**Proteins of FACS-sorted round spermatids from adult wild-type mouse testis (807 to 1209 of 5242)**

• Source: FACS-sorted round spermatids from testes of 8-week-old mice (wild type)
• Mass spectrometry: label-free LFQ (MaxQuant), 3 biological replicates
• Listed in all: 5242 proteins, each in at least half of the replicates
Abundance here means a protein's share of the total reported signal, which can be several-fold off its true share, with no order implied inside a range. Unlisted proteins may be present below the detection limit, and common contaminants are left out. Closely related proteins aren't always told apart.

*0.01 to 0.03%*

| symbol | accession | description |
| --- | --- | --- |
| Abce1 | P61222 | ATP-binding cassette sub-family E member 1 |
| Abhd10 | Q6PE15 | Palmitoyl-protein thioesterase ABHD10, mitochondrial |
| Acaa1a/Acaa1b | Q921H8 | 3-ketoacyl-CoA thiolase A, peroxisomal |
| Acot9/Acot10 | Q9R0X4 | Acyl-coenzyme A thioesterase 9, mitochondrial |
| Acsl1 | P41216 | Long-chain-fatty-acid--CoA ligase 1 |
| Acsl3 | Q9CZW4 | Fatty acid CoA ligase Acsl3 |
| Acsl6 | Q91WC3 | Long-chain-fatty-acid--CoA ligase 6 |
| Ado | Q6PDY2 | 2-aminoethanethiol dioxygenase |
| Adrm1 | Q9JKV1 | Proteasomal ubiquitin receptor ADRM1 |
| Adss2 | P46664 | Adenylosuccinate synthetase isozyme 2 |
| Ahcyl1 | Q80SW1 | S-adenosylhomocysteine hydrolase-like protein 1 |
| Aimp1 | P31230 | Aminoacyl tRNA synthase complex-interacting multifunctional protein 1 |
| Aimp2 | Q8R010 | Aminoacyl tRNA synthase complex-interacting multifunctional protein 2 |
| Akap3 | O88987 | A-kinase anchor protein 3 |
| Akap8l | Q9R0L7 | A-kinase anchor protein 8-like |
| Akr1e2 | Q9DCT1 | 1,5-anhydro-D-fructose reductase |
| Alad | P10518 | Delta-aminolevulinic acid dehydratase |
| Aldoc | P05063 | Fructose-bisphosphate aldolase C |
| Ap1b1 | O35643 | AP-1 complex subunit beta-1 |
| Ap1m1 | P35585 | AP-1 complex subunit mu-1 |
| Ap1s1 | P61967 | AP-1 complex subunit sigma-1A |
| Ap2a1 | P17426 | AP-2 complex subunit alpha-1 |
| Apip | Q9WVQ5 | Methylthioribulose-1-phosphate dehydratase |
| Arcn1 | Q5XJY5 | Coatomer subunit delta |
| Arl2bp | Q9D385 | ADP-ribosylation factor-like protein 2-binding protein |
| Arsa | P50428 | Arylsulfatase A |
| Atic | Q9CWJ9 | Bifunctional purine biosynthesis protein ATIC |
| Atp2b4 | Q6Q477 | Plasma membrane calcium-transporting ATPase 4 |
| Atp5pb | Q9CQQ7 | ATP synthase peripheral stalk subunit b, mitochondrial |
| Basp1 | Q91XV3 | Brain acid soluble protein 1 |
| Bcap29 | Q61334 | B-cell receptor-associated protein 29 |
| Bola2 | Q8BGS2 | BolA-like protein 2 |
| Brd3 | Q8K2F0 | Bromodomain-containing protein 3 |
| Bscl2 | Q9Z2E9 | Seipin |
| Cab39 | Q06138 | Calcium-binding protein 39 |
| Cabyr | Q9D424 | Calcium-binding tyrosine phosphorylation-regulated protein |
| Capn11 | Q6J756 | Calpain-11 |
| Capza2 | P47754 | F-actin-capping protein subunit alpha-2 |
| Capzb | P47757 | F-actin-capping protein subunit beta |
| Cars1 | Q9ER72 | Cysteine--tRNA ligase, cytoplasmic |
| Cbx1 | P83917 | Chromobox protein homolog 1 |
| Ccdc39 | Q9D5Y1 | Coiled-coil domain-containing protein 39 |
| Ccdc40 | Q8BI79 | Coiled-coil domain-containing protein 40 |
| Ccdc65 | Q8VHI7 | Dynein regulatory complex subunit 2 |
| Cdc5l | Q6A068 | Cell division cycle 5-like protein |
| Cdk13 | Q69ZA1 | Cyclin-dependent kinase 13 |
| Cfap161 | Q6P8Y0 | Cilia- and flagella-associated protein 161 |
| Cfap298 | Q8BL95 | Cilia- and flagella-associated protein 298 |
| Chchd2 | Q9D1L0 | Coiled-coil-helix-coiled-coil-helix domain-containing protein 2 |
| Chchd6 | Q91VN4 | MICOS complex subunit Mic25 |
| Chmp4b | Q9D8B3 | Charged multivesicular body protein 4b |
| Chrac1 | Q9JKP8 | Chromatin accessibility complex protein 1 |
| Chtop | Q9CY57 | Chromatin target of PRMT1 protein |
| Cimip4 | Q9D9J2 | Ciliary microtubule inner protein 4 |
| Ckap4 | Q8BMK4 | Cytoskeleton-associated protein 4 |
| Clic4 | Q9QYB1 | Chloride intracellular channel protein 4 |
| Clptm1l | Q8BXA5 | Lipid scramblase CLPTM1L |
| Cmpk1 | Q9DBP5 | UMP-CMP kinase |
| Cndp2 | Q9D1A2 | Cytosolic non-specific dipeptidase |
| Copa | Q8CIE6 | Coatomer subunit alpha |
| Copb2 | O55029 | Coatomer subunit beta' |
| Copg2 | Q9QXK3 | Coatomer subunit gamma-2 |
| Cops2 | P61202 | COP9 signalosome complex subunit 2 |
| Cops3 | O88543 | COP9 signalosome complex subunit 3 |
| Cops5 | O35864 | COP9 signalosome complex subunit 5 |
| Cops6 | O88545 | COP9 signalosome complex subunit 6 |
| Cox6b1 | P56391 | Cytochrome c oxidase subunit 6B1 |
| Cox6c | Q9CPQ1 | Cytochrome c oxidase subunit 6C |
| Cpsf1 | Q9EPU4 | Cleavage and polyadenylation specificity factor subunit 1 |
| Crabp1 | P62965 | Cellular retinoic acid-binding protein 1 |
| Crem | P27699 | cAMP-responsive element modulator |
| Crip2 | Q9DCT8 | Cysteine-rich protein 2 |
| Csde1 | Q91W50 | Cold shock domain-containing protein E1 |
| Csnk1a1 | Q8BK63 | Casein kinase I isoform alpha |
| Cst13 | Q80ZN5 | Cystatin-13 |
| Cstb | Q62426 | Cystatin-B |
| Cul3 | Q9JLV5 | Cullin-3 |
| Cul5 | Q9D5V5 | Cullin-5 |
| Cyb5r3 | Q9DCN2 | NADH-cytochrome b5 reductase 3 |
| Dcps | Q9DAR7 | m7GpppX diphosphatase |
| Dctn1 | O08788 | Dynactin subunit 1 |
| Ddx25 | Q9QY15 | ATP-dependent RNA helicase DDX25 |
| Ddx46 | Q569Z5 | Probable ATP-dependent RNA helicase DDX46 |
| Ddx6 | P54823 | Probable ATP-dependent RNA helicase DDX6 |
| Dhfr | P00375 | Dihydrofolate reductase |
| Dhrs11 | Q3U0B3 | Dehydrogenase/reductase SDR family member 11 |
| Dhx29 | Q6PGC1 | ATP-dependent RNA helicase DHX29 |
| Dkkl1 | Q9QZL9 | Dickkopf-like protein 1 |
| Dlst | Q9D2G2 | Dihydrolipoyllysine-residue succinyltransferase component of 2-oxoglutarate dehydrogenase complex, mitochondrial |
| Dnaaf5 | B9EJR8 | Dynein axonemal assembly factor 5 |
| Dnah17 | Q69Z23 | Dynein axonemal heavy chain 17 |
| Dnah3 | Q8BW94 | Dynein axonemal heavy chain 3 |
| Dnah8 | Q91XQ0 | Dynein axonemal heavy chain 8 |
| Dnajb1 | Q9QYJ3 | DnaJ homolog subfamily B member 1 |
| Dnajb13 | Q80Y75 | DnaJ homolog subfamily B member 13 |
| Dnajb3 | O35723 | DnaJ homolog subfamily B member 3 |
| Dnajc7 | Q9QYI3 | DnaJ homolog subfamily C member 7 |
| Dnm2 | P39054 | Dynamin-2 |
| Dpp3 | Q99KK7 | Dipeptidyl peptidase 3 |
| Dpy19l2 | P0CW70 | Probable C-mannosyltransferase DPY19L2 |
| Dpysl3 | Q62188 | Dihydropyrimidinase-related protein 3 |
| Drc1 | Q3USS3 | Dynein regulatory complex protein 1 |
| Dtymk | P97930 | Thymidylate kinase |
| Eci1 | P42125 | Enoyl-CoA delta isomerase 1, mitochondrial |
| Eif1a | Q60872 | Eukaryotic translation initiation factor 1A |
| Eif2s3y | Q9Z0N2 | Eukaryotic translation initiation factor 2 subunit 3, Y-linked |
| Eif3a | P23116 | Eukaryotic translation initiation factor 3 subunit A |
| Eif3d | O70194 | Eukaryotic translation initiation factor 3 subunit D |
| Eif3f | Q9DCH4 | Eukaryotic translation initiation factor 3 subunit F |
| Eif3g | Q9Z1D1 | Eukaryotic translation initiation factor 3 subunit G |
| Eif3i | Q9QZD9 | Eukaryotic translation initiation factor 3 subunit I |
| Eif3j1/Eif3j2 | Q3UGC7 | Eukaryotic translation initiation factor 3 subunit J-A |
| Eif3k | Q9DBZ5 | Eukaryotic translation initiation factor 3 subunit K |
| Eif3l | Q8QZY1 | Eukaryotic translation initiation factor 3 subunit L |
| Eif3m | Q99JX4 | Eukaryotic translation initiation factor 3 subunit M |
| Eif4g1 | Q6NZJ6 | Eukaryotic translation initiation factor 4 gamma 1 |
| Eif4g2 | Q62448 | Eukaryotic translation initiation factor 4 gamma 2 |
| Eif4g3 | Q80XI3 | Eukaryotic translation initiation factor 4 gamma 3 |
| Eif6 | O55135 | Eukaryotic translation initiation factor 6 |
| Emg1 | O35130 | Ribosomal RNA small subunit methyltransferase NEP1 |
| Enoph1 | Q8BGB7 | Enolase-phosphatase E1 |
| Ensa | P60840 | Alpha-endosulfine |
| Eprs1 | Q8CGC7 | Bifunctional glutamate/proline--tRNA ligase |
| Eqtn | Q9D9V2 | Equatorin |
| Ercc3 | P49135 | General transcription and DNA repair factor IIH helicase/translocase subunit XPB |
| Ergic3 | Q9CQE7 | Endoplasmic reticulum-Golgi intermediate compartment protein 3 |
| Ero1a | Q8R180 | ERO1-like protein alpha |
| Etf1 | Q8BWY3 | Eukaryotic peptide chain release factor subunit 1 |
| Etfa | Q99LC5 | Electron transfer flavoprotein subunit alpha, mitochondrial |
| Fam162a | Q9D6U8 | Protein FAM162A |
| Fam177a1 | Q8BR63 | Protein FAM177A1 |
| Fam221a | Q8C790 | Protein FAM221A |
| Fam98a | Q3TJZ6 | Protein FAM98A |
| Fam98b | Q80VD1 | Protein FAM98B |
| Farsb | Q9WUA2 | Phenylalanine--tRNA ligase beta subunit |
| Fh | P97807 | Fumarate hydratase, mitochondrial |
| Fubp1 | Q91WJ8 | Far upstream element-binding protein 1 |
| Galnt3 | P70419 | Polypeptide N-acetylgalactosaminyltransferase 3 |
| Ganab | Q8BHN3 | Neutral alpha-glucosidase AB |
| Gclc | P97494 | Glutamate--cysteine ligase catalytic subunit |
| Gclm | O09172 | Glutamate--cysteine ligase regulatory subunit |
| Gcn1 | E9PVA8 | Stalled ribosome sensor GCN1 |
| Glod4 | Q9CPV4 | Glyoxalase domain-containing protein 4 |
| Glyr1 | Q922P9 | Cytokine-like nuclear factor N-PAC |
| Gps1 | Q99LD4 | COP9 signalosome complex subunit 1 |
| Grcc10 | O35127 | Protein C10 |
| Gsk3a | Q2NL51 | Glycogen synthase kinase-3 alpha |
| Gsta4 | P24472 | Glutathione S-transferase A4 |
| Gstm7 | Q80W21 | Glutathione S-transferase Mu 7 |
| Gsto2 | Q8K2Q2 | Glutathione S-transferase omega-2 |
| Gtpbp1 | O08582 | GTP-binding protein 1 |
| Gtsf1 | Q9DAN6 | Gametocyte-specific factor 1 |
| H1-4 | P43274 | Histone H1.4 |
| H1-9 | Q9QYL0 | Histone H1.9 |
| Hacd3 | Q8K2C9 | Very-long-chain (3R)-3-hydroxyacyl-CoA dehydratase 3 |
| Hdac1 | O09106 | Histone deacetylase 1 |
| Hdgfl3 | Q9JMG7 | Hepatoma-derived growth factor-related protein 3 |
| Hnrnpul2 | Q00PI9 | Heterogeneous nuclear ribonucleoprotein U-like protein 2 |
| Hprt1 | P00493 | Hypoxanthine-guanine phosphoribosyltransferase |
| Hsd17b4 | P51660 | Peroxisomal multifunctional enzyme type 2 |
| Hspbp1 | Q99P31 | Hsp70-binding protein 1 |
| Iars1 | Q8BU30 | Isoleucine--tRNA ligase, cytoplasmic |
| Iars2 | Q8BIJ6 | Isoleucine--tRNA ligase, mitochondrial |
| Idh1 | O88844 | Isocitrate dehydrogenase [NADP] cytoplasmic |
| Ier3ip1 | Q9CR20 | Immediate early response 3-interacting protein 1 |
| Ift22 | Q9DAI2 | Intraflagellar transport protein 22 homolog |
| Ift56 | Q8BS45 | Intraflagellar transport protein 56 |
| Ift88 | Q61371 | Intraflagellar transport protein 88 homolog |
| Iftap | Q9CQI4 | Intraflagellar transport-associated protein |
| Ipo9 | Q91YE6 | Importin-9 |
| Irgc | Q8C262 | Interferon-inducible GTPase 5 |
| Izumo1 | Q9D9J7 | Izumo sperm-egg fusion protein 1 |
| Izumo4 | D3Z690 | Izumo sperm-egg fusion protein 4 |
| Kbtbd8 | Q3UQV5 | Kelch repeat and BTB domain-containing protein 8 |
| Khdrbs3 | Q9R226 | KH domain-containing, RNA-binding, signal transduction-associated protein 3 |
| Kiaa1210 | E9Q0C6 | Acrosomal protein KIAA1210 |
| Kif2a | P28740 | Kinesin-like protein KIF2A |
| Kifc3 | O35231 | Kinesin-like protein KIFC3 |
| Kpna3 | O35344 | Importin subunit alpha-4 |
| Kpna4 | O35343 | Importin subunit alpha-3 |
| Kpna6 | O35345 | Importin subunit alpha-7 |
| Ktn1 | Q61595 | Kinectin |
| Kyat1 | Q8BTY1 | Kynurenine--oxoglutarate transaminase 1 |
| Lap3 | Q9CPY7 | Cytosol aminopeptidase |
| Lman2 | Q9DBH5 | Vesicular integral-membrane protein VIP36 |
| Lmnb1 | P14733 | Lamin-B1 |
| Lrrc23 | O35125 | Leucine-rich repeat-containing protein 23 |
| Lsm12 | Q9D0R8 | Protein LSM12 |
| Lsm4 | Q9QXA5 | U6 snRNA-associated Sm-like protein LSm4 |
| Lsm8 | Q6ZWM4 | U6 snRNA-associated Sm-like protein LSm8 |
| Lta4h | P24527 | Leukotriene A-4 hydrolase |
| Luc7l2 | Q7TNC4 | Putative RNA-binding protein Luc7-like 2 |
| Luc7l3 | Q5SUF2 | Luc7-like protein 3 |
| Lyzl4 | Q9D925 | Lysozyme-like protein 4 |
| Lyzl6 | Q9DA11 | Lysozyme-like protein 6 |
| Mcm4 | P49717 | DNA replication licensing factor MCM4 |
| Mcm5 | P49718 | DNA replication licensing factor MCM5 |
| Mcts2 | Q9CQ21 | Malignant T-cell-amplified sequence 2 |
| Mdc1 | Q5PSV9 | Mediator of DNA damage checkpoint protein 1 |
| Mdh1 | P14152 | Malate dehydrogenase, cytoplasmic |
| Mia3 | Q8BI84 | Transport and Golgi organization protein 1 homolog |
| Mlec | Q6ZQI3 | Malectin |
| Mtx1 | P47802 | Metaxin-1 |
| Mydgf | Q9CPT4 | Myeloid-derived growth factor |
| Myh10 | Q61879 | Myosin-10 |
| Myh11 | O08638 | Myosin-11 |
| Myl6 | Q60605 | Myosin light polypeptide 6 |
| Nagk | Q9QZ08 | N-acetyl-D-glucosamine kinase |
| Nars1 | Q8BP47 | Asparagine--tRNA ligase, cytoplasmic |
| Ndufa13 | Q9ERS2 | NADH dehydrogenase [ubiquinone] 1 alpha subcomplex subunit 13 |
| Ndufa5 | Q9CPP6 | NADH dehydrogenase [ubiquinone] 1 alpha subcomplex subunit 5 |
| Ndufb6 | Q3UIU2 | NADH dehydrogenase [ubiquinone] 1 beta subcomplex subunit 6 |
| Ndufs3 | Q9DCT2 | NADH dehydrogenase [ubiquinone] iron-sulfur protein 3, mitochondrial |
| Ndufv1 | Q91YT0 | NADH dehydrogenase [ubiquinone] flavoprotein 1, mitochondrial |
| Nmt2 | O70311 | Glycylpeptide N-tetradecanoyltransferase 2 |
| Nono | Q99K48 | Non-POU domain-containing octamer-binding protein |
| Nphp1 | Q9QY53 | Nephrocystin-1 |
| Npm3 | Q9CPP0 | Nucleoplasmin-3 |
| Nucb1 | Q02819 | Nucleobindin-1 |
| Nudt16l1 | Q8VHN8 | Tudor-interacting repair regulator protein |
| Nudt18 | Q3U2V3 | 8-oxo-dGDP phosphatase NUDT18 |
| Nudt3 | Q9JI46 | Diphosphoinositol polyphosphate phosphohydrolase 1 |
| Odad2 | B2RY50 | Outer dynein arm-docking complex subunit 2 |
| Odf1 | Q61999 | Outer dense fiber protein 1 |
| Odf2 | A3KGV1 | Outer dense fiber protein 2 |
| Ola1 | Q9CZ30 | Obg-like ATPase 1 |
| Oxsm | Q9D404 | 3-oxoacyl-[acyl-carrier-protein] synthase, mitochondrial |
| Paics | Q9DCL9 | Bifunctional phosphoribosylaminoimidazole carboxylase/phosphoribosylaminoimidazole succinocarboxamide synthetase |
| Pask | Q8CEE6 | PAS domain-containing serine/threonine-protein kinase |
| Pc | Q05920 | Pyruvate carboxylase, mitochondrial |
| Pcm1 | Q9R0L6 | Pericentriolar material 1 protein |
| Pcnp | Q6P8I4 | PEST proteolytic signal-containing nuclear protein |
| Pdap1 | Q3UHX2 | 28 kDa heat- and acid-stable phosphoprotein |
| Pdcd6ip | Q9WU78 | Programmed cell death 6-interacting protein |
| Pebp4 | Q9D9G2 | Phosphatidylethanolamine-binding protein 4 |
| Pfkm | P47857 | ATP-dependent 6-phosphofructokinase, muscle type |
| Pgls | Q9CQ60 | 6-phosphogluconolactonase |
| Phb2 | O35129 | Prohibitin-2 |
| Phospho2 | Q9D9M5 | Pyridoxal phosphate phosphatase PHOSPHO2 |
| Pin1 | Q9QUR7 | Peptidyl-prolyl cis-trans isomerase NIMA-interacting 1 |
| Piwil2 | Q8CDG1 | Piwi-like protein 2 |
| Pla2g6 | P97819 | 85/88 kDa calcium-independent phospholipase A2 |
| Plaa | P27612 | Phospholipase A-2-activating protein |
| Plrg1 | Q922V4 | Pleiotropic regulator 1 |
| Pmpca | Q9DC61 | Mitochondrial-processing peptidase subunit alpha |
| Ppa2 | Q91VM9 | Inorganic pyrophosphatase 2, mitochondrial |
| Ppih | Q9D868 | Peptidyl-prolyl cis-trans isomerase H |
| Ppme1 | Q8BVQ5 | Protein phosphatase methylesterase 1 |
| Ppp1r11 | Q8K1L5 | E3 ubiquitin-protein ligase PPP1R11 |
| Ppp2r1a | Q76MZ3 | Serine/threonine-protein phosphatase 2A 65 kDa regulatory subunit A alpha isoform |
| Ppp3cc | P48455 | Serine/threonine-protein phosphatase 2B catalytic subunit gamma isoform |
| Ppp3r2 | Q63811 | Calcineurin subunit B type 2 |
| Ppp4r3b | Q922R5 | Serine/threonine-protein phosphatase 4 regulatory subunit 3B |
| Prep | Q9QUR6 | Prolyl endopeptidase |
| Prkcsh | O08795 | Glucosidase 2 subunit beta |
| Prm3 | Q62100 | Protamine-3 |
| Prmt7 | Q922X9 | Protein arginine N-methyltransferase 7 |
| Prpsap2 | Q8R574 | Phosphoribosyl pyrophosphate synthase-associated protein 2 |
| Prrc2a | Q7TSC1 | Protein PRRC2A |
| Psma7 | Q9Z2U0 | Proteasome subunit alpha type-7 |
| Psmd5 | Q8BJY1 | 26S proteasome non-ATPase regulatory subunit 5 |
| Psmd8 | Q9CX56 | 26S proteasome non-ATPase regulatory subunit 8 |
| Psme1 | P97371 | Proteasome activator complex subunit 1 |
| Psme3 | P61290 | Proteasome activator complex subunit 3 |
| Pudp | Q9D5U5 | Pseudouridine-5'-phosphatase |
| Qars1 | Q8BML9 | Glutamine--tRNA ligase |
| Rab21 | P35282 | Ras-related protein Rab-21 |
| Rab5b | P61021 | Ras-related protein Rab-5B |
| Rab7a | P51150 | Ras-related protein Rab-7a |
| Rabgap1 | A2AWA9 | Rab GTPase-activating protein 1 |
| Rad23b | P54728 | UV excision repair protein RAD23 homolog B |
| Rae1 | Q8C570 | mRNA export factor |
| Ralgps2 | Q9ERD6 | Ras-specific guanine nucleotide-releasing factor RalGPS2 |
| Rbm12 | Q8R4X3 | RNA-binding protein 12 |
| Rbm39 | Q8VH51 | RNA-binding protein 39 |
| Rbm8a | Q9CWZ3 | RNA-binding protein 8A |
| Rcc2 | Q8BK67 | Protein RCC2 |
| Rer1 | Q9CQU3 | Protein RER1 |
| Rfx2 | P48379 | DNA-binding protein RFX2 |
| Rnf126 | Q91YL2 | E3 ubiquitin-protein ligase RNF126 |
| Rnf17 | Q99MV7 | RING finger protein 17 |
| Ropn1 | Q9ESG2 | Ropporin-1 |
| Rpa1 | Q8VEE4 | Replication protein A 70 kDa DNA-binding subunit |
| Rpl15 | Q9CZM2 | Large ribosomal subunit protein eL15 |
| Rpl18a | P62717 | Large ribosomal subunit protein eL20 |
| Rpl21 | O09167 | Large ribosomal subunit protein eL21 |
| Rpl24 | Q8BP67 | Large ribosomal subunit protein eL24 |
| Rpl35 | Q6ZWV7 | Large ribosomal subunit protein uL29 |
| Rpl36a | P83882 | Large ribosomal subunit protein eL42 |
| Rpl6 | P47911 | Large ribosomal subunit protein eL6 |
| Rpl7a | P12970 | Large ribosomal subunit protein eL8 |
| Rprd1b | Q9CSU0 | Regulation of nuclear pre-mRNA domain-containing protein 1B |
| Rps10 | P63325 | Small ribosomal subunit protein eS10 |
| Rps27 | Q6ZWU9 | Small ribosomal subunit protein eS27 |
| Rps27l | Q6ZWY3 | Small ribosomal subunit protein eS27-like |
| Rsph6a | Q8CDR2 | Radial spoke head protein 6 homolog A |
| RTRAF | Q9CQE8 | RNA transcription, translation and transport factor protein |
| Ryr1 | E9PZQ0 | Ryanodine receptor 1 |
| S100a10 | P08207 | Protein S100-A10 |
| Samhd1 | Q60710 | Deoxynucleoside triphosphate triphosphohydrolase SAMHD1 |
| Sar1b | Q9CQC9 | Small COPII coat GTPase SAR1B |
| Saxo4 | Q148A4 | Stabilizer of axonemal microtubules 4 |
| Sdhc | Q9CZB0 | Succinate dehydrogenase cytochrome b560 subunit, mitochondrial |
| Sdr39u1 | Q5M8N4 | Epimerase family protein SDR39U1 |
| Sec11a | Q9R0P6 | Signal peptidase complex catalytic subunit SEC11A |
| Sec13 | Q9D1M0 | Protein SEC13 homolog |
| Sec61b | Q9CQS8 | Protein transport protein Sec61 subunit beta |
| Selenbp1/Selenbp2 | P17563 | Methanethiol oxidase |
| Sf3a3 | Q9D554 | Splicing factor 3A subunit 3 |
| Sf3b1 | Q99NB9 | Splicing factor 3B subunit 1 |
| Sf3b6 | P59708 | Splicing factor 3B subunit 6 |
| Sh3bgrl3 | Q91VW3 | SH3 domain-binding glutamic acid-rich-like protein 3 |
| Sh3glb1 | Q9JK48 | Endophilin-B1 |
| Sil1 | Q9EPK6 | Nucleotide exchange factor SIL1 |
| Slc25a4 | P48962 | ADP/ATP translocase 1 |
| Smarca5 | Q91ZW3 | SWI/SNF-related matrix-associated actin-dependent regulator of chromatin subfamily A member 5 |
| Snrnp200 | Q6P4T2 | U5 small nuclear ribonucleoprotein 200 kDa helicase |
| Snrnp40 | Q6PE01 | U5 small nuclear ribonucleoprotein 40 kDa protein |
| Snrpa | Q62189 | U1 small nuclear ribonucleoprotein A |
| Snrpa1 | P57784 | U2 small nuclear ribonucleoprotein A' |
| Snu13 | Q9D0T1 | NHP2-like protein 1 |
| Spaca3 | Q9D9X8 | Sperm acrosome membrane-associated protein 3 |
| Spata16 | Q8C636 | Spermatogenesis-associated protein 16 |
| Spata17 | Q9D552 | Spermatogenesis-associated protein 17 |
| Spata33 | Q8C624 | Spermatogenesis-associated protein 33 |
| Spata9 | Q9D9R3 | Spermatogenesis-associated protein 9 |
| Sptbn1 | Q62261 | Spectrin beta chain, non-erythrocytic 1 |
| Srpk1 | O70551 | SRSF protein kinase 1 |
| Srprb | P47758 | Signal recognition particle receptor subunit beta |
| Srrm2 | Q8BTI8 | Serine/arginine repetitive matrix protein 2 |
| Srrt | Q99MR6 | Serrate RNA effector molecule homolog |
| Srsf9 | Q9D0B0 | Serine/arginine-rich splicing factor 9 |
| Ssh2 | Q5SW75 | Protein phosphatase Slingshot homolog 2 |
| Ssrp1 | Q08943 | FACT complex subunit SSRP1 |
| Stx12 | Q9ER00 | Syntaxin-12 |
| Supt16h | Q920B9 | FACT complex subunit SPT16 |
| Supt5h | O55201 | Transcription elongation factor SPT5 |
| Surf4 | Q64310 | Surfeit locus protein 4 |
| Syncrip | Q7TMK9 | Heterogeneous nuclear ribonucleoprotein Q |
| Taldo1 | Q93092 | Transaldolase |
| Tarbp2 | P97473 | RISC-loading complex subunit TARBP2 |
| Tbl2 | Q9R099 | Transducin beta-like protein 2 |
| Tdrd1 | Q99MV1 | Tudor domain-containing protein 1 |
| Tdrkh | Q80VL1 | Tudor and KH domain-containing protein |
| Tekt4 | Q149S1 | Tektin-4 |
| Tex22 | Q9D9U4 | Testis-expressed protein 22 |
| Timm13 | P62075 | Mitochondrial import inner membrane translocase subunit Tim13 |
| Timm50 | Q9D880 | Mitochondrial import inner membrane translocase subunit TIM50 |
| Tm9sf3 | Q9ET30 | Transmembrane 9 superfamily member 3 |
| Tmem247 | Q497K7 | Transmembrane protein 247 |
| Tmem41b | Q8K1A5 | Transmembrane protein 41B |
| Tmpo | Q61033 | Lamina-associated polypeptide 2, isoforms alpha/zeta |
| Tmx1 | Q8VBT0 | Thioredoxin-related transmembrane protein 1 |
| Tmx4 | Q8C0L0 | Thioredoxin-related transmembrane protein 4 |
| Tnpo1 | Q8BFY9 | Transportin-1 |
| Tollip | Q9QZ06 | Toll-interacting protein |
| Tomm22 | Q9CPQ3 | Mitochondrial import receptor subunit TOM22 homolog |
| Tomm40 | Q9QYA2 | Mitochondrial import receptor subunit TOM40 homolog |
| Tpm3 | P21107 | Tropomyosin alpha-3 chain |
| Tprn | A2AI08 | Taperin |
| Trafd1 | Q3UDK1 | TRAF-type zinc finger domain-containing protein 1 |
| Trap1 | Q9CQN1 | Heat shock protein 75 kDa, mitochondrial |
| Trim36 | Q80WG7 | E3 ubiquitin-protein ligase Trim36 |
| Trip12 | G5E870 | E3 ubiquitin-protein ligase TRIP12 |
| Trmt112 | Q9DCG9 | Multifunctional methyltransferase subunit TRM112-like protein |
| Trnt1 | Q8K1J6 | CCA tRNA nucleotidyltransferase 1, mitochondrial |
| Tsc22d1 | P62500 | TSC22 domain family protein 1 |
| Tsks | O54887 | Testis-specific serine kinase substrate |
| Ttc21b | Q0HA38 | Tetratricopeptide repeat protein 21B |
| Tubb3 | Q9ERD7 | Tubulin beta-3 chain |
| Txndc2 | Q6P902 | Thioredoxin domain-containing protein 2 |
| Txnl1 | Q8CDN6 | Thioredoxin-like protein 1 |
| Uba1y | P31254 | Ubiquitin-like modifier-activating enzyme 1 Y |
| Uba3 | Q8C878 | NEDD8-activating enzyme E1 catalytic subunit |
| Ubqln1 | Q8R317 | Ubiquilin-1 |
| Ubxn4 | Q8VCH8 | UBX domain-containing protein 4 |
| Uggt1 | Q6P5E4 | UDP-glucose:glycoprotein glucosyltransferase 1 |
| Ugp2 | Q91ZJ5 | UTP--glucose-1-phosphate uridylyltransferase |
| Uso1 | Q9Z1Z0 | General vesicular transport factor p115 |
| Usp14 | Q9JMA1 | Ubiquitin carboxyl-terminal hydrolase 14 |
| Usp47 | Q8BY87 | Ubiquitin carboxyl-terminal hydrolase 47 |
| Vps28 | Q9D1C8 | Vacuolar protein sorting-associated protein 28 homolog |
| Vps37c | Q8R105 | Vacuolar protein sorting-associated protein 37C |
| Wars1 | P32921 | Tryptophan--tRNA ligase, cytoplasmic |
| Wbp11 | Q923D5 | WW domain-binding protein 11 |
| Wbp2 | P97765 | WW domain-binding protein 2 |
| Wdr1 | O88342 | WD repeat-containing protein 1 |
| Wdr11 | Q8K1X1 | WD repeat-containing protein 11 |
| Wdr12 | Q9JJA4 | Ribosome biogenesis protein WDR12 |
| Wdr19 | Q3UGF1 | WD repeat-containing protein 19 |
| Wdr54 | Q9R0D8 | WD repeat-containing protein 54 |
| Wdr62 | Q3U3T8 | WD repeat-containing protein 62 |
| Wdr70 | Q3TWF6 | WD repeat-containing protein 70 |
| Xlr | P05531 | X-linked lymphocyte-regulated protein PM1 |
| Xrcc5 | P27641 | X-ray repair cross-complementing protein 5 |
| Ywhab | Q9CQV8 | 14-3-3 protein beta/alpha |
| Ywhag | P61982 | 14-3-3 protein gamma |
| Ywhah | P68510 | 14-3-3 protein eta |
| Zmynd10 | Q99ML0 | Zinc finger MYND domain-containing protein 10 |
| Znf638 | Q61464 | Zinc finger protein 638 |
| Znrd2 | P56873 | Protein ZNRD2 |
| Zpbp2 | Q6X786 | Zona pellucida-binding protein 2 |
| Zw10 | O54692 | Centromere/kinetochore protein zw10 homolog |